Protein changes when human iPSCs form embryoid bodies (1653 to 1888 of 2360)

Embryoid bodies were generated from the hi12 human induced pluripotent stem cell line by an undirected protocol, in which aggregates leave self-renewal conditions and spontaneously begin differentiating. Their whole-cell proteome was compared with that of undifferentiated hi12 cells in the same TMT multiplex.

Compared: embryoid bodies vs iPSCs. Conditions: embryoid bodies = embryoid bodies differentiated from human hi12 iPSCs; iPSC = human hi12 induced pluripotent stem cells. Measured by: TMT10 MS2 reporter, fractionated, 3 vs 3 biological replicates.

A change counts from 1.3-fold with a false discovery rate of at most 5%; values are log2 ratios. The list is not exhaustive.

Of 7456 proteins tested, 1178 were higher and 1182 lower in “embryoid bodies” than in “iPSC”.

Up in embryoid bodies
Dysbindin (DTNBP1): +0.5, 3/3 agree, q=0.004; CAP-Gly domain-containing linker protein 1 (CLIP1): +0.5, 3/3 agree, q=2e-05; Uveal autoantigen with coiled-coil domains and ankyrin repeats (UACA): +0.5, 3/3 agree, q=0.0004; Heterogeneous nuclear ribonucleoprotein R (HNRNPR): +0.5, 3/3 agree, q=3e-05; Centrosomal protein of 41 kDa (CEP41): +0.5, 3/3 agree, q=0.0009; Integrin alpha-11 (ITGA11): +0.5, 3/3 agree, q=0.03; CD99 antigen (CD99): +0.5, 3/3 agree, q=0.02; Signal recognition particle 14 kDa protein (SRP14): +0.5, 3/3 agree, q=0.0003; Oxysterol-binding protein-related protein 1 (OSBPL1A): +0.5, 3/3 agree, q=7e-05; Cytochrome c oxidase subunit 5B, mitochondrial (COX5B): +0.5, 3/3 agree, q=0.002; Methyl-CpG-binding domain protein 1 (MBD1): +0.5, 3/3 agree, q=0.0003; Ubiquitin-conjugating enzyme E2 variant 2 (UBE2V2): +0.5, 3/3 agree, q=0.001; Serine-protein kinase ATM (ATM): +0.5, 3/3 agree, q=6e-05; Splicing regulator ARVCF (ARVCF): +0.5, 3/3 agree, q=0.0006; Peripheral plasma membrane protein CASK (CASK): +0.5, 3/3 agree, q=0.0001; Fragile X messenger ribonucleoprotein 1 (FMR1): +0.5, 3/3 agree, q=0.0002; Centrin-2 (CETN2): +0.5, 3/3 agree, q=3e-05; Coiled-coil domain-containing protein 71L (CCDC71L): +0.5, 3/3 agree, q=0.04; Translocating chain-associated membrane protein 1 (TRAM1): +0.5, 3/3 agree, q=0.007; SUMO-activating enzyme subunit 2 (UBA2): +0.5, 3/3 agree, q=0.0002; Chromosome alignment-maintaining phosphoprotein 1 (CHAMP1): +0.5, 3/3 agree, q=5e-05; SR-related and CTD-associated factor 4 (SCAF4): +0.5, 3/3 agree, q=0.0003; E3 ubiquitin-protein ligase TRIM41 (TRIM41): +0.5, 3/3 agree, q=0.003; Transformer-2 protein homolog alpha (TRA2A): +0.5, 3/3 agree, q=0.002; Pyruvate carboxylase, mitochondrial (PC): +0.5, 3/3 agree, q=0.0003; Arf-GAP with SH3 domain, ANK repeat and PH domain-containing protein 1 (ASAP1): +0.5, 3/3 agree, q=0.004.
Lumican (LUM): +0.5, 3/3 agree, q=0.02; Dihydropyrimidinase-related protein 1 (CRMP1): +0.5, 3/3 agree, q=0.0006; Caspase-7 (CASP7): +0.5, 3/3 agree, q=0.001; DnaJ homolog subfamily C member 8 (DNAJC8): +0.5, 3/3 agree, q=0.001; MAPK-interacting and spindle-stabilizing protein-like (MAPK1IP1L): +0.5, 3/3 agree, q=0.04; Protein NipSnap homolog 2 (NIPSNAP2): +0.5, 3/3 agree, q=0.005; COMM domain-containing protein 7 (COMMD7): +0.5, 3/3 agree, q=0.02; Mediator of RNA polymerase II transcription subunit 12 (MED12): +0.5, 3/3 agree, q=0.003; Disks large-associated protein 4 (DLGAP4): +0.5, 3/3 agree, q=4e-05; Palmitoyltransferase ZDHHC17 (ZDHHC17): +0.5, 3/3 agree, q=0.0008; Peptidyl-prolyl cis-trans isomerase FKBP2 (FKBP2): +0.5, 3/3 agree, q=0.002; Nucleoside diphosphate kinase 6 (NME6): +0.5, 3/3 agree, q=0.001; Nuclear ubiquitous casein and cyclin-dependent kinase substrate 1 (NUCKS1): +0.5, 3/3 agree, q=0.006; F-box/LRR-repeat protein 20 (FBXL20): +0.5, 3/3 agree, q=0.0007; Thiosulfate sulfurtransferase (TST): +0.5, 3/3 agree, q=0.005; PRA1 family protein 3 (ARL6IP5): +0.5, 3/3 agree, q=0.008; Acidic leucine-rich nuclear phosphoprotein 32 family member A (ANP32A): +0.5, 3/3 agree, q=0.0002; Rho family-interacting cell polarization regulator 1 (RIPOR1): +0.5, 3/3 agree, q=0.007; Terminal uridylyltransferase 4 (TUT4): +0.5, 3/3 agree, q=0.0004; Cocaine esterase (CES2): +0.5, 3/3 agree, q=0.008; High mobility group nucleosome-binding domain-containing protein 4 (HMGN4): +0.5, 3/3 agree, q=0.001; Zinc finger and BTB domain-containing protein 10 (ZBTB10): +0.5, 3/3 agree, q=0.02; Far upstream element-binding protein 2 (KHSRP): +0.5, 3/3 agree, q=0.003; Heterogeneous nuclear ribonucleoprotein H3 (HNRNPH3): +0.5, 3/3 agree, q=0.0001; Di-N-acetylchitobiase (CTBS): +0.5, 3/3 agree, q=0.01; SH3 and PX domain-containing protein 2B (SH3PXD2B): +0.5, 3/3 agree, q=4e-05.
Zinc finger MYND domain-containing protein 11 (ZMYND11): +0.5, 3/3 agree, q=0.01; H(+)/Cl(-) exchange transporter 5 (CLCN5): +0.5, 3/3 agree, q=0.01; Tetratricopeptide repeat protein 9C (TTC9C): +0.5, 3/3 agree, q=0.01; Inositol polyphosphate 5-phosphatase OCRL (OCRL): +0.5, 3/3 agree, q=0.0004; Heterogeneous nuclear ribonucleoprotein A0 (HNRNPA0): +0.5, 3/3 agree, q=0.0003; Fibronectin type III domain-containing protein 3B (FNDC3B): +0.5, 3/3 agree, q=0.0005; Cysteine-rich secretory protein LCCL domain-containing 1 (CRISPLD1): +0.5, 3/3 agree, q=0.01; Coiled-coil domain-containing protein 8 (CCDC8): +0.5, 3/3 agree, q=0.003; Ataxin-1-like (ATXN1L): +0.5, 3/3 agree, q=0.01; Protein VAC14 homolog (VAC14): +0.5, 3/3 agree, q=0.0003; Outer dense fiber protein 2 (ODF2): +0.5, 3/3 agree, q=0.002; Vesicle-associated membrane protein 3 (VAMP3): +0.5, 3/3 agree, q=0.01; Retinoic acid receptor RXR-beta (RXRB): +0.5, 3/3 agree, q=0.01; Echinoderm microtubule-associated protein-like 3 (EML3): +0.5, 3/3 agree, q=0.0004; Coiled-coil domain-containing protein 117 (CCDC117): +0.5, 3/3 agree, q=0.001; Hydroxyacylglutathione hydrolase, mitochondrial (HAGH): +0.5, 3/3 agree, q=0.002; Polynucleotide 5'-hydroxyl-kinase NOL9 (NOL9): +0.5, 3/3 agree, q=0.02; Dedicator of cytokinesis protein 7 (DOCK7): +0.5, 3/3 agree, q=0.0002; MICAL-like protein 1 (MICALL1): +0.5, 3/3 agree, q=0.0002; KH domain-containing, RNA-binding, signal transduction-associated protein 1 (KHDRBS1): +0.5, 3/3 agree, q=0.0009; Centrosomal protein of 170 kDa (CEP170): +0.5, 3/3 agree, q=0.0002; Leucine-rich repeat-containing protein 41 (LRRC41): +0.5, 3/3 agree, q=0.001; Septin-7 (SEPTIN7): +0.5, 3/3 agree, q=3e-05; Tyrosine-protein kinase BAZ1B (BAZ1B): +0.5, 3/3 agree, q=8e-05; N-acetylgalactosamine-6-sulfatase (GALNS): +0.5, 3/3 agree, q=0.004; MICOS complex subunit MIC25 (CHCHD6): +0.5, 3/3 agree, q=0.02.
Histone deacetylase 3 (HDAC3): +0.5, 3/3 agree, q=0.01; Ras-related protein Rab-21 (RAB21): +0.5, 3/3 agree, q=0.001; Abscission/NoCut checkpoint regulator (ZFYVE19): +0.5, 3/3 agree, q=0.003; Proteasomal ATPase-associated factor 1 (PAAF1): +0.5, 3/3 agree, q=0.0001; Glycosyltransferase 8 domain-containing protein 1 (GLT8D1): +0.5, 3/3 agree, q=0.01; Cyclin-dependent kinase 2 (CDK2): +0.5, 3/3 agree, q=0.0008; Trafficking protein particle complex subunit 6A (TRAPPC6A): +0.5, 3/3 agree, q=0.004; Proto-oncogene c-Rel (REL): +0.5, 3/3 agree, q=0.003; CAP-Gly domain-containing linker protein 2 (CLIP2): +0.5, 3/3 agree, q=0.0001; Ketosamine-3-kinase (FN3KRP): +0.5, 3/3 agree, q=0.0009; Intraflagellar transport protein 81 homolog (IFT81): +0.5, 3/3 agree, q=9e-05; ETS domain-containing transcription factor ERF (ERF): +0.5, 3/3 agree, q=0.02; Aryl hydrocarbon receptor (AHR): +0.5, 3/3 agree, q=0.008; Ras-related protein Rab-5B (RAB5B): +0.5, 3/3 agree, q=0.0004; cAMP-dependent protein kinase type I-alpha regulatory subunit (PRKAR1A): +0.5, 3/3 agree, q=0.0003; Protein TANC2 (TANC2): +0.5, 3/3 agree, q=0.004; Zinc finger CCCH domain-containing protein 18 (ZC3H18): +0.5, 3/3 agree, q=0.0008; Protein kinase C alpha type (PRKCA): +0.5, 3/3 agree, q=0.01; Ras GTPase-activating protein 1 (RASA1): +0.5, 3/3 agree, q=0.0004; Protein polybromo-1 (PBRM1): +0.5, 3/3 agree, q=4e-05; Protein FRG1 (FRG1): +0.5, 3/3 agree, q=0.0003; Intraflagellar transport protein 74 homolog (IFT74): +0.5, 3/3 agree, q=0.0003; Peptidyl-prolyl cis-trans isomerase NIMA-interacting 4 (PIN4): +0.5, 3/3 agree, q=0.0007; Serine/arginine-rich splicing factor 8 (SRSF8): +0.5, 3/3 agree, q=0.05; Protein Shroom2 (SHROOM2): +0.5, 3/3 agree, q=0.0001; Inositol hexakisphosphate and diphosphoinositol-pentakisphosphate kinase 2 (PPIP5K2): +0.5, 3/3 agree, q=0.0002.
Beta-mannosidase (MANBA): +0.5, 3/3 agree, q=0.003; Arginine and glutamate-rich protein 1 (ARGLU1): +0.5, 3/3 agree, q=6e-05; AP-2 complex subunit alpha-2 (AP2A2): +0.5, 3/3 agree, q=0.0006; NPC intracellular cholesterol transporter 2 (NPC2): +0.5, 3/3 agree, q=0.0002; NADPH:adrenodoxin oxidoreductase, mitochondrial (FDXR): +0.5, 3/3 agree, q=0.01; Cilia- and flagella-associated protein 20 (CFAP20): +0.5, 3/3 agree, q=0.005; AT-rich interactive domain-containing protein 1B (ARID1B): +0.5, 3/3 agree, q=0.0001; Iduronate 2-sulfatase (IDS): +0.5, 3/3 agree, q=0.05; Mannosyl-oligosaccharide 1,2-alpha-mannosidase IB (MAN1A2): +0.5, 3/3 agree, q=0.05; Adhesion G protein-coupled receptor L2 (ADGRL2): +0.5, 3/3 agree, q=0.001; Tyrosine-protein kinase CSK (CSK): +0.5, 3/3 agree, q=0.0002; Bifunctional polynucleotide phosphatase/kinase (PNKP): +0.5, 3/3 agree, q=0.0002; NEDD8 ultimate buster 1 (NUB1): +0.5, 3/3 agree, q=0.002; Cytochrome c oxidase subunit NDUFA4 (NDUFA4): +0.5, 3/3 agree, q=0.0001.

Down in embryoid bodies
Large ribosomal subunit protein mL51 (MRPL51): -0.5, 3/3 agree, q=0.02; Tyrosine--tRNA ligase, cytoplasmic (YARS1): -0.5, 3/3 agree, q=8e-05; FMR1-interacting protein NUFIP2 (NUFIP2): -0.5, 3/3 agree, q=3e-05; Peroxisomal trans-2-enoyl-CoA reductase (PECR): -0.5, 3/3 agree, q=0.007; Small ribosomal subunit protein uS11m (MRPS11): -0.5, 3/3 agree, q=0.04; CCN family member 1 (CCN1): -0.5, 3/3 agree, q=0.0001; DNA topoisomerase 2-alpha (TOP2A): -0.5, 3/3 agree, q=3e-05; PH domain leucine-rich repeat-containing protein phosphatase 1 (PHLPP1): -0.5, 3/3 agree, q=0.0008; snRNA-activating protein complex subunit 1 (SNAPC1): -0.5, 3/3 agree, q=0.003; Small ribosomal subunit protein uS15m (MRPS15): -0.5, 3/3 agree, q=0.004; Heat shock 70 kDa protein 6 (HSPA6/HSPA7): -0.5, 3/3 agree, q=0.002; Glutamyl-tRNA(Gln) amidotransferase subunit C, mitochondrial (GATC): -0.5, 3/3 agree, q=0.02; Neurofascin (NFASC): -0.5, 3/3 agree, q=0.005; Metal transporter CNNM3 (CNNM3): -0.5, 3/3 agree, q=0.009; Twinkle mtDNA helicase (TWNK): -0.5, 3/3 agree, q=0.008; Mitochondrial fission factor (MFF): -0.5, 3/3 agree, q=0.0006; Armadillo repeat-containing X-linked protein 4 (ARMCX4): -0.5, 3/3 agree, q=0.0001; Eukaryotic peptide chain release factor subunit 1 (ETF1): -0.5, 3/3 agree, q=0.0005; PPP2R1A-PPP2R2A-interacting phosphatase regulator 1 (PABIR1): -0.5, 3/3 agree, q=0.008; Glycolipid transfer protein (GLTP): -0.5, 3/3 agree, q=0.02; tRNA (uracil-5-)-methyltransferase homolog A (TRMT2A): -0.5, 3/3 agree, q=0.006; NADP-dependent malic enzyme (ME1): -0.5, 3/3 agree, q=0.0003; CDK-activating kinase assembly factor MAT1 (MNAT1): -0.5, 3/3 agree, q=0.0009; D-aminoacyl-tRNA deacylase 1 (DTD1): -0.5, 3/3 agree, q=0.007.
U3 small nucleolar RNA-associated protein 15 homolog (UTP15): -0.5, 3/3 agree, q=0.0006; Fatty acid synthase (FASN): -0.5, 3/3 agree, q=0.0004; Protein RRP5 homolog (PDCD11): -0.5, 3/3 agree, q=3e-05; Histone-lysine N-methyltransferase, H3 lysine-36 specific (NSD1): -0.5, 3/3 agree, q=4e-05; NADH dehydrogenase [ubiquinone] 1 alpha subcomplex assembly factor 2 (NDUFAF2): -0.5, 3/3 agree, q=0.0006; Mitochondrial import receptor subunit TOM20 homolog (TOMM20): -0.5, 3/3 agree, q=0.0008; Putative GTP-binding protein 6 (GTPBP6): -0.5, 3/3 agree, q=0.001; Interferon-stimulated 20 kDa exonuclease-like 2 (ISG20L2): -0.5, 3/3 agree, q=0.0005; Ras-related protein Rab-5A (RAB5A): -0.5, 3/3 agree, q=0.0008; Unconventional myosin-Id (MYO1D): -0.5, 3/3 agree, q=0.0002; Nucleolar protein 16 (NOP16): -0.5, 3/3 agree, q=0.0003; Tetranectin (CLEC3B): -0.5, 3/3 agree, q=0.02; Pseudouridylate synthase 7 homolog (PUS7): -0.5, 3/3 agree, q=0.0004; Acyl carrier protein, mitochondrial (NDUFAB1): -0.5, 3/3 agree, q=0.02; Proteasome maturation protein (POMP): -0.5, 3/3 agree, q=0.0008; Protein MAK16 homolog (MAK16): -0.5, 3/3 agree, q=0.001; Centrosomal protein of 170 kDa protein B (CEP170B): -0.5, 3/3 agree, q=0.002; Enolase-phosphatase E1 (ENOPH1): -0.5, 3/3 agree, q=0.0009; Sodium bicarbonate cotransporter 3 (SLC4A7): -0.5, 3/3 agree, q=0.002; Suppressor of SWI4 1 homolog (PPAN): -0.5, 3/3 agree, q=0.0002; Carbonyl reductase [NADPH] 3 (CBR3): -0.5, 3/3 agree, q=0.002; Tubulin--tyrosine ligase-like protein 12 (TTLL12): -0.5, 3/3 agree, q=8e-05; Ubiquitin-conjugating enzyme E2 Q1 (UBE2Q1): -0.5, 3/3 agree, q=0.006; Selenide, water dikinase 1 (SEPHS1): -0.5, 3/3 agree, q=0.001.
Uridine-cytidine kinase-like 1 (UCKL1): -0.5, 3/3 agree, q=0.0005; Telomere-associated protein RIF1 (RIF1): -0.5, 3/3 agree, q=7e-05; DnaJ homolog subfamily B member 12 (DNAJB12): -0.5, 3/3 agree, q=0.0009; F-box only protein 5 (FBXO5): -0.5, 3/3 agree, q=0.002; Protein ECT2 (ECT2): -0.5, 3/3 agree, q=0.0002; KIF-binding protein (KIFBP): -0.5, 3/3 agree, q=0.002; Cytoplasmic protein NCK2 (NCK2): -0.5, 3/3 agree, q=0.008; NADPH-dependent 3-demethoxyubiquinone 3-hydroxylase, mitochondrial (COQ7): -0.5, 3/3 agree, q=0.0005; Nucleolar RNA helicase 2 (DDX21): -0.5, 3/3 agree, q=0.0008; Eukaryotic translation initiation factor 3 subunit M (EIF3M): -0.5, 3/3 agree, q=0.004; Trafficking protein particle complex subunit 8 (TRAPPC8): -0.5, 3/3 agree, q=0.0003; Myotubularin-related protein 13 (SBF2): -0.5, 3/3 agree, q=0.03; 4-hydroxyphenylpyruvate dioxygenase-like protein (HPDL): -0.5, 3/3 agree, q=0.0007; Leucine--tRNA ligase, cytoplasmic (LARS1): -0.5, 3/3 agree, q=0.0002; eEF1A lysine and N-terminal methyltransferase (METTL13): -0.5, 3/3 agree, q=0.0007; Isovaleryl-CoA dehydrogenase, mitochondrial (IVD): -0.5, 3/3 agree, q=7e-05; Zinc finger and BTB domain-containing protein 9 (ZBTB9): -0.5, 3/3 agree, q=0.003; Snurportin-1 (SNUPN): -0.5, 3/3 agree, q=0.0009; Glutamate--cysteine ligase catalytic subunit (GCLC): -0.5, 3/3 agree, q=0.0003; Large ribosomal subunit protein mL52 (MRPL52): -0.5, 3/3 agree, q=0.02; Prostaglandin E synthase (PTGES): -0.5, 3/3 agree, q=0.03; AT-rich interactive domain-containing protein 3B (ARID3B): -0.5, 3/3 agree, q=9e-05; Vesicle transport protein SEC20 (BNIP1): -0.5, 3/3 agree, q=0.001; Serine/threonine-protein phosphatase 2A 65 kDa regulatory subunit A beta isoform (PPP2R1B): -0.5, 3/3 agree, q=0.002.
Origin recognition complex subunit 4 (ORC4): -0.5, 3/3 agree, q=0.02; V-type proton ATPase catalytic subunit A (ATP6V1A): -0.5, 3/3 agree, q=0.0005; Serine/threonine-protein phosphatase 6 regulatory subunit 3 (PPP6R3): -0.5, 3/3 agree, q=0.0003; Coiled-coil domain-containing protein 25 (CCDC25): -0.5, 3/3 agree, q=0.01; Elongator complex protein 2 (ELP2): -0.5, 3/3 agree, q=0.0008; Trifunctional purine biosynthetic protein adenosine-3 (GART): -0.5, 3/3 agree, q=0.0005; Phosphoinositide 3-kinase regulatory subunit 4 (PIK3R4): -0.5, 3/3 agree, q=0.0002; Aurora kinase A (AURKA): -0.5, 3/3 agree, q=0.0003; Mitochondrial inner membrane m-AAA protease component AFG3L2 (AFG3L2): -0.5, 3/3 agree, q=7e-05; Small ribosomal subunit protein mS40 (MRPS18B): -0.5, 3/3 agree, q=0.002; Zinc finger CCHC domain-containing protein 7 (ZCCHC7): -0.5, 3/3 agree, q=0.009; Metastasis-associated protein MTA3 (MTA3): -0.5, 3/3 agree, q=0.02; Transmembrane protein 87A (TMEM87A): -0.5, 3/3 agree, q=0.02; Armadillo repeat-containing X-linked protein 1 (ARMCX1): -0.5, 3/3 agree, q=0.0002; Katanin p60 ATPase-containing subunit A1 (KATNA1): -0.5, 3/3 agree, q=0.0004; Recombining binding protein suppressor of hairless (RBPJ): -0.5, 3/3 agree, q=0.003; Glycogen phosphorylase, muscle form (PYGM): -0.5, 3/3 agree, q=0.03; G patch domain-containing protein 4 (GPATCH4): -0.5, 3/3 agree, q=0.003; U3 small nucleolar RNA-associated protein 4 homolog (UTP4): -0.5, 3/3 agree, q=0.0001; Guanine nucleotide-binding protein subunit alpha-12 (GNA12): -0.5, 3/3 agree, q=0.02; Polyadenylate-binding protein 4 (PABPC4): -0.5, 3/3 agree, q=0.0004; Purine nucleoside phosphorylase (PNP): -0.5, 3/3 agree, q=0.001; 60 kDa heat shock protein, mitochondrial (HSPD1): -0.5, 3/3 agree, q=0.0007; Pseudouridylate synthase TRUB2, mitochondrial (TRUB2): -0.5, 3/3 agree, q=0.002.
Selenocysteine-specific elongation factor (EEFSEC): -0.5, 3/3 agree, q=0.009; Putative divalent cation/proton antiporter TMEM165 (TMEM165): -0.5, 3/3 agree, q=0.02; E3 ubiquitin-protein ligase TRIM71 (TRIM71): -0.5, 3/3 agree, q=7e-05; WD repeat-containing protein 36 (WDR36): -0.5, 3/3 agree, q=0.005; Vinculin (VCL): -0.5, 3/3 agree, q=0.0003; BRI3-binding protein (BRI3BP): -0.5, 3/3 agree, q=0.03; Box C/D snoRNA protein 1 (ZNHIT6): -0.5, 3/3 agree, q=0.0002; Small ribosomal subunit protein uS19 (RPS15): -0.5, 3/3 agree, q=0.0007; Alpha-mannosidase 2 (MAN2A1): -0.5, 3/3 agree, q=0.0008; Protein O-mannosyl-transferase TMTC3 (TMTC3): -0.5, 3/3 agree, q=0.0002; Pyruvate dehydrogenase protein X component, mitochondrial (PDHX): -0.5, 3/3 agree, q=0.0002; Multidrug resistance-associated protein 1 (ABCC1): -0.5, 3/3 agree, q=0.0002; Centromere protein H (CENPH): -0.5, 3/3 agree, q=0.001; Putative PIP5K1A and PSMD4-like protein (PIPSL): -0.5, 3/3 agree, q=0.01; Probable E3 ubiquitin-protein ligase IRF2BPL (IRF2BPL): -0.5, 3/3 agree, q=0.0005; 3'-5' RNA helicase YTHDC2 (YTHDC2): -0.5, 3/3 agree, q=0.0003; Uridine-cytidine kinase 2 (UCK2): -0.5, 3/3 agree, q=0.0006; Bifunctional 3'-phosphoadenosine 5'-phosphosulfate synthase 2 (PAPSS2): -0.5, 3/3 agree, q=0.0004; HLA class I histocompatibility antigen, A alpha chain (HLA-A): -0.5, 3/3 agree, q=0.004; Phosphomannomutase 2 (PMM2): -0.5, 3/3 agree, q=0.0001; Large ribosomal subunit protein eL33 (RPL35A): -0.5, 3/3 agree, q=0.002; (E3-independent) E2 ubiquitin-conjugating enzyme (UBE2O): -0.5, 3/3 agree, q=0.0004.